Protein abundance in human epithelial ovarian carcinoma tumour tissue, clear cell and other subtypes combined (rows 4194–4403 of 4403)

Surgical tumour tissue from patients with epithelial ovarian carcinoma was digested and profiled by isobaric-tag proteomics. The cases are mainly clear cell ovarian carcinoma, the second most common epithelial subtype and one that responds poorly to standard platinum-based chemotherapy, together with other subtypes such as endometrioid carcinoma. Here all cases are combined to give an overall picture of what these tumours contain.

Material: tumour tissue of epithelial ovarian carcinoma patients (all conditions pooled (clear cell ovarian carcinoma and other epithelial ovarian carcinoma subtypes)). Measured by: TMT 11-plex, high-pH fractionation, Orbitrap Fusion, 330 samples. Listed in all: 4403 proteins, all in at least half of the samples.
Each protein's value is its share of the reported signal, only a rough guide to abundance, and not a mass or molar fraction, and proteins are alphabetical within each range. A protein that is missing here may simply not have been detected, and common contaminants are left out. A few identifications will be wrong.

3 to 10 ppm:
- ABCD1 ATP-binding cassette sub-family D member 1 [P33897]
- AGO3 Protein argonaute-3 [Q9H9G7]
- AP1S2 AP-1 complex subunit sigma-2 [P56377]
- ASCC2 Activating signal cointegrator 1 complex subunit 2 [Q9H1I8]
- CD109 CD109 antigen [Q6YHK3]
- CMPK2 UMP-CMP kinase 2, mitochondrial [Q5EBM0]
- FAM120C Constitutive coactivator of PPAR-gamma-like protein 2 [Q9NX05]
- GLA Alpha-galactosidase A [P06280]
- HMBS Porphobilinogen deaminase [P08397]
- HPR Haptoglobin-related protein [P00739]
- IPO11 Importin-11 [Q9UI26]
- ITCH E3 ubiquitin-protein ligase Itchy homolog [Q96J02]
- LUZP1 Leucine zipper protein 1 [Q86V48]
- LY75 Lymphocyte antigen 75 [O60449]
- MAN2B2 Epididymis-specific alpha-mannosidase [Q9Y2E5]
- MAP2K4 Dual specificity mitogen-activated protein kinase kinase 4 [P45985]
- MAT1A S-adenosylmethionine synthase isoform type-1 [Q00266]
- MRPL13 Large ribosomal subunit protein uL13m [Q9BYD1]
- MTMR10 Myotubularin-related protein 10 [Q9NXD2]
- NLGN4X Neuroligin-4, X-linked [Q8N0W4]
- NR2F2 COUP transcription factor 2 [P24468]
- PARL Presenilin-associated rhomboid-like protein, mitochondrial [Q9H300]
- PEX14 Peroxisomal membrane protein PEX14 [O75381]
- PIGO GPI ethanolamine phosphate transferase 3, catalytic subunit [Q8TEQ8]
- PQBP1 Polyglutamine-binding protein 1 [O60828]
- PSME3IP1 PSME3-interacting protein [Q9GZU8]
- RAB6D Ras-related protein Rab-6D [Q53S08]
- RFC1 Replication factor C subunit 1 [P35251]
- RPTOR Regulatory-associated protein of mTOR [Q8N122]
- SCAF1 Splicing factor, arginine/serine-rich 19 [Q9H7N4]
- SCFD2 Sec1 family domain-containing protein 2 [Q8WU76]
- SIGMAR1 Sigma non-opioid intracellular receptor 1 [Q99720]
- SMAD5 Mothers against decapentaplegic homolog 5 [Q99717]
- SOX17 Transcription factor SOX-17 [Q9H6I2]
- SPECC1L Cytospin-A [Q69YQ0]
- TBC1D8B TBC1 domain family member 8B [Q0IIM8]
- TMEM231 Transmembrane protein 231 [Q9H6L2]
- TMEM65 Transmembrane protein 65 [Q6PI78]
- UEVLD Ubiquitin-conjugating enzyme E2 variant 3 [Q8IX04]
- VASN Vasorin [Q6EMK4]
- VPS37B Vacuolar protein sorting-associated protein 37B [Q9H9H4]
- VPS41 Vacuolar protein sorting-associated protein 41 homolog [P49754]
- ZGPAT Zinc finger CCCH-type with G patch domain-containing protein [Q8N5A5]

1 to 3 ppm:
- ABHD5 1-acylglycerol-3-phosphate O-acyltransferase ABHD5 [Q8WTS1]
- ACP6 Lysophosphatidic acid phosphatase type 6 [Q9NPH0]
- ACYP1 Acylphosphatase-1 [P07311]
- AGAP3 Arf-GAP with GTPase, ANK repeat and PH domain-containing protein 3 [Q96P47]
- AIF1 Allograft inflammatory factor 1 [P55008]
- AKTIP AKT-interacting protein [Q9H8T0]
- ANKRD13A Ankyrin repeat domain-containing protein 13A [Q8IZ07]
- ANKRD28 Serine/threonine-protein phosphatase 6 regulatory ankyrin repeat subunit A [O15084]
- ANO6 Anoctamin-6 [Q4KMQ2]
- AOX1 Aldehyde oxidase [Q06278]
- ARVCF Splicing regulator ARVCF [O00192]
- ATAD2 ATPase family AAA domain-containing protein 2 [Q6PL18]
- BCKDK Branched-chain alpha-ketoacid dehydrogenase kinase [O14874]
- BMP2K BMP-2-inducible protein kinase [Q9NSY1]
- BUD23 18S rRNA (guanine-N(7))-methyltransferase [O43709]
- CAMSAP3 Calmodulin-regulated spectrin-associated protein 3 [Q9P1Y5]
- CDC16 Cell division cycle protein 16 homolog [Q13042]
- CDC42EP4 Cdc42 effector protein 4 [Q9H3Q1]
- CDH3 Cadherin-3 [P22223]
- CDK4 Cyclin-dependent kinase 4 [P11802]
- CDKN2A Cyclin-dependent kinase inhibitor 2A [P42771]
- CFHR3 Complement factor H-related protein 3 [Q02985]
- CHKB Choline/ethanolamine kinase [Q9Y259]
- CLMN Calmin [Q96JQ2]
- COIL Coilin [P38432]
- COMMD4 COMM domain-containing protein 4 [Q9H0A8]
- CTNNA2 Catenin alpha-2 [P26232]
- CYFIP2 Cytoplasmic FMR1-interacting protein 2 [Q96F07]
- DDX10 Probable ATP-dependent RNA helicase DDX10 [Q13206]
- DDX20 Probable ATP-dependent RNA helicase DDX20 [Q9UHI6]
- DGKA Diacylglycerol kinase alpha [P23743]
- DMD Dystrophin [P11532]
- DNAJC5 DnaJ homolog subfamily C member 5 [Q9H3Z4]
- DNTTIP1 Deoxynucleotidyltransferase terminal-interacting protein 1 [Q9H147]
- DOCK6 Dedicator of cytokinesis protein 6 [Q96HP0]
- DOP1B Protein DOP1B [Q9Y3R5]
- DPYSL4 Dihydropyrimidinase-related protein 4 [O14531]
- EFNB1 Ephrin-B1 [P98172]
- EGLN1 Egl nine homolog 1 [Q9GZT9]
- EHBP1L1 EH domain-binding protein 1-like protein 1 [Q8N3D4]
- EHD3 EH domain-containing protein 3 [Q9NZN3]
- ELOA Elongin-A [Q14241]
- EMC3 ER membrane protein complex subunit 3 [Q9P0I2]
- ENDOG Endonuclease G, mitochondrial [Q14249]
- ENPEP Glutamyl aminopeptidase [Q07075]
- EP400 E1A-binding protein p400 [Q96L91]
- EXOC6 Exocyst complex component 6 [Q8TAG9]
- EXOSC1 Exosome complex component CSL4 [Q9Y3B2]
- EXOSC3 Exosome complex component RRP40 [Q9NQT5]
- EXT2 Exostosin-2 [Q93063]
- FAAH Fatty-acid amide hydrolase 1 [O00519]
- FAM114A2 Protein FAM114A2 [Q9NRY5]
- FAM120B Constitutive coactivator of peroxisome proliferator-activated receptor gamma [Q96EK7]
- FCGRT IgG receptor FcRn large subunit p51 [P55899]
- GADD45GIP1 Large ribosomal subunit protein mL64 [Q8TAE8]
- GFM2 Ribosome-releasing factor 2, mitochondrial [Q969S9]
- GGA2 ADP-ribosylation factor-binding protein GGA2 [Q9UJY4]
- GMIP GEM-interacting protein [Q9P107]
- GNL3L Guanine nucleotide-binding protein-like 3-like protein [Q9NVN8]
- GRAMD1A Protein Aster-A [Q96CP6]
- GTF2E1 General transcription factor IIE subunit 1 [P29083]
- HEATR3 HEAT repeat-containing protein 3 [Q7Z4Q2]
- HEXIM1 Protein HEXIM1 [O94992]
- HMG20A High mobility group protein 20A [Q9NP66]
- HMOX1 Heme oxygenase 1 [P09601]
- INPP4A Inositol polyphosphate-4-phosphatase type I A [Q96PE3]
- INTS5 Integrator complex subunit 5 [Q6P9B9]
- IPO8 Importin-8 [O15397]
- IQSEC1 IQ motif and SEC7 domain-containing protein 1 [Q6DN90]
- ISCA2 Iron-sulfur cluster assembly 2 homolog, mitochondrial [Q86U28]
- ITGAX Integrin alpha-X [P20702]
- ITM2B Integral membrane protein 2B [Q9Y287]
- KDM5C Lysine-specific demethylase 5C [P41229]
- L3HYPDH Trans-3-hydroxy-L-proline dehydratase [Q96EM0]
- LENG9 Leukocyte receptor cluster member 9 [Q96B70]
- LRWD1 Leucine-rich repeat and WD repeat-containing protein 1 [Q9UFC0]
- LYAR Cell growth-regulating nucleolar protein [Q9NX58]
- MARCHF5 E3 ubiquitin-protein ligase MARCHF5 [Q9NX47]
- MBD1 Methyl-CpG-binding domain protein 1 [Q9UIS9]
- MCM3AP Germinal-center associated nuclear protein [O60318]
- ME1 NADP-dependent malic enzyme [P48163]
- MEAK7 MTOR-associated protein MEAK7 [Q6P9B6]
- MED1 Mediator of RNA polymerase II transcription subunit 1 [Q15648]
- MIOS GATOR2 complex protein MIOS [Q9NXC5]
- MPHOSPH8 M-phase phosphoprotein 8 [Q99549]
- MRPL23 Large ribosomal subunit protein uL23m [Q16540]
- MTARC1 Mitochondrial amidoxime-reducing component 1 [Q5VT66]
- MTHFS 5-formyltetrahydrofolate cyclo-ligase [P49914]
- MTMR14 Phosphatidylinositol-3,5-bisphosphate 3-phosphatase MTMR14 [Q8NCE2]
- MTR Methionine synthase [Q99707]
- NAA40 N-alpha-acetyltransferase 40 [Q86UY6]
- NAT1 Arylamine N-acetyltransferase 1 [P18440]
- NCK1 SH2/SH3 adapter protein NCK1 [P16333]
- NECAP1 Adaptin ear-binding coat-associated protein 1 [Q8NC96]
- NFATC2IP NFATC2-interacting protein [Q8NCF5]
- NFIX Nuclear factor 1 X-type [Q14938]
- NFYA Nuclear transcription factor Y subunit alpha [P23511]
- NMRAL1 NmrA-like family domain-containing protein 1 [Q9HBL8]
- NUB1 NEDD8 ultimate buster 1 [Q9Y5A7]
- NUDT16L1 Tudor-interacting repair regulator protein [Q9BRJ7]
- OVCA2 Esterase OVCA2 [Q8WZ82]
- P4HTM Transmembrane prolyl 4-hydroxylase [Q9NXG6]
- PCYOX1L Prenylcysteine oxidase 1-like [Q8NBM8]
- PIP4P1 Type 1 phosphatidylinositol 4,5-bisphosphate 4-phosphatase [Q86T03]
- PLCD3 1-phosphatidylinositol 4,5-bisphosphate phosphodiesterase delta-3 [Q8N3E9]
- PLEKHA6 Pleckstrin homology domain-containing family A member 6 [Q9Y2H5]
- POLR2H DNA-directed RNA polymerases I, II, and III subunit RPABC3 [P52434]
- POLR3C DNA-directed RNA polymerase III subunit RPC3 [Q9BUI4]
- POTEF POTE ankyrin domain family member F [A5A3E0]
- PPP1R14B Protein phosphatase 1 regulatory subunit 14B [Q96C90]
- PPP1R3G Protein phosphatase 1 regulatory subunit 3G [B7ZBB8]
- PRCC Proline-rich protein PRCC [Q92733]
- PRG4 Proteoglycan 4 [Q92954]
- PSMG3 Proteasome assembly chaperone 3 [Q9BT73]
- PTPMT1 Phosphatidylglycerophosphatase and protein-tyrosine phosphatase 1 [Q8WUK0]
- PYGM Glycogen phosphorylase, muscle form [P11217]
- QSOX2 Sulfhydryl oxidase 2 [Q6ZRP7]
- RBM15B Putative RNA-binding protein 15B [Q8NDT2]
- RCC1L RCC1-like G exchanging factor-like protein [Q96I51]
- RINT1 RAD50-interacting protein 1 [Q6NUQ1]
- RPF2 Ribosome production factor 2 homolog [Q9H7B2]
- RSF1 Remodeling and spacing factor 1 [Q96T23]
- SBNO1 Protein strawberry notch homolog 1 [A3KN83]
- SCRN2 Secernin-2 [Q96FV2]
- SENP3 Sentrin-specific protease 3 [Q9H4L4]
- SF3B4 Splicing factor 3B subunit 4 [Q15427]
- SFRP4 Secreted frizzled-related protein 4 [Q6FHJ7]
- SIGIRR Single Ig IL-1-related receptor [Q6IA17]
- SLC12A9 Solute carrier family 12 member 9 [Q9BXP2]
- SLC30A7 Zinc transporter 7 [Q8NEW0]
- SLC33A1 Acetyl-coenzyme A transporter 1 [O00400]
- SLC4A7 Sodium bicarbonate cotransporter 3 [Q9Y6M7]
- SMG1 Serine/threonine-protein kinase SMG1 [Q96Q15]
- SPARCL1 SPARC-like protein 1 [Q14515]
- STK11IP Serine/threonine-protein kinase 11-interacting protein [Q8N1F8]
- SYNJ2BP Synaptojanin-2-binding protein [P57105]
- TACO1 Translational activator of cytochrome c oxidase 1 [Q9BSH4]
- TAGLN3 Transgelin-3 [Q9UI15]
- TCAF1 TRPM8 channel-associated factor 1 [Q9Y4C2]
- TGFBR3 Transforming growth factor beta receptor type 3 [Q03167]
- TGFBRAP1 Transforming growth factor-beta receptor-associated protein 1 [Q8WUH2]
- THUMPD3 tRNA (guanine(6)-N(2))-methyltransferase THUMP3 [Q9BV44]
- TK1 Thymidine kinase, cytosolic [P04183]
- TMA16 Translation machinery-associated protein 16 [Q96EY4]
- TMEM179B Transmembrane protein 179B [Q7Z7N9]
- TNPO2 Transportin-2 [O14787]
- TSC2 Tuberin [P49815]
- TSC22D4 TSC22 domain family protein 4 [Q9Y3Q8]
- TTC27 Tetratricopeptide repeat protein 27 [Q6P3X3]
- TUBAL3 Tubulin alpha chain-like 3 [A6NHL2]
- UBAC2 Ubiquitin-associated domain-containing protein 2 [Q8NBM4]
- UNC93B1 Protein unc-93 homolog B1 [Q9H1C4]
- UQCC3 Ubiquinol-cytochrome-c reductase complex assembly factor 3 [Q6UW78]
- URB2 Unhealthy ribosome biogenesis protein 2 homolog [Q14146]
- USE1 Vesicle transport protein USE1 [Q9NZ43]
- WAPL Wings apart-like protein homolog [Q7Z5K2]
- WDR54 WD repeat-containing protein 54 [Q9H977]
- WDR6 tRNA (34-2'-O)-methyltransferase regulator WDR6 [Q9NNW5]
- WTAP Pre-mRNA-splicing regulator WTAP [Q15007]
- YIPF3 Protein YIPF3 [Q9GZM5]
- ZBED1 E3 SUMO-protein ligase ZBED1 [O96006]
- ZNF148 Zinc finger protein 148 [Q9UQR1]

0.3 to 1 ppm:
- ATP2B2 Plasma membrane calcium-transporting ATPase 2 [Q01814]
- MRPS25 Small ribosomal subunit protein mS25 [P82663]
- MT-ND1 NADH-ubiquinone oxidoreductase chain 1 [P03886]
- TDRKH Tudor and KH domain-containing protein [Q9Y2W6]
- ZSWIM8 Zinc finger SWIM domain-containing protein 8 [A7E2V4]